Indole-3-acetonitrile

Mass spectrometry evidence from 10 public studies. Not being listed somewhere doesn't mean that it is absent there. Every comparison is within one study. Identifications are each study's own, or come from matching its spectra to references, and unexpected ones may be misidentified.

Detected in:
embryo (Hordeum vulgare): 2 studies
shoot (Arabidopsis thaliana): 1 study
seedling (Brassica napus with Plasmodiophora brassicae): 1 study
bulb core (Brassica oleracea): 1 study
bulb middle part (Brassica oleracea): 1 study
bulb peel (Brassica oleracea): 1 study
leaf lamina (Brassica oleracea): 1 study
leaf midvein (Brassica oleracea): 1 study
leaf stalk (Brassica oleracea): 1 study
root (Brassica oleracea): 1 study
stem (Brassica oleracea): 1 study
fruit (Eriobotrya japonica): 1 study
blood serum (Homo sapiens): 1 study
kidney (Mus musculus): 1 study
coastal seawater (microbial community): 1 study

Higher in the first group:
shoots of Arabidopsis thaliana accession Col-0; nitrogen deficiency vs nitrogen sufficient, both well watered: 2.5× (n=6)
shoots of Arabidopsis thaliana accession Col-0; combined drought and nitrogen deficiency vs well watered nitrogen sufficient: 1.5× (n=8)
shoots of Arabidopsis thaliana accession Bur-0; nitrogen deficiency vs nitrogen sufficient, both well watered: 1.9× (n=7)
shoots of Arabidopsis thaliana accession Bur-0; combined drought and nitrogen deficiency vs well watered nitrogen sufficient: 2.5× (n=7); this study has 2 more such comparisons

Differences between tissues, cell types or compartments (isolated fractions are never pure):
kohlrabi (Brassica oleracea var. gongylodes) plants grown in a phytochamber; bulb middle part vs bulb core: 1.8× higher (n=10)
kohlrabi (Brassica oleracea var. gongylodes) plants grown in a phytochamber; root vs stem: 7.4× higher (n=10)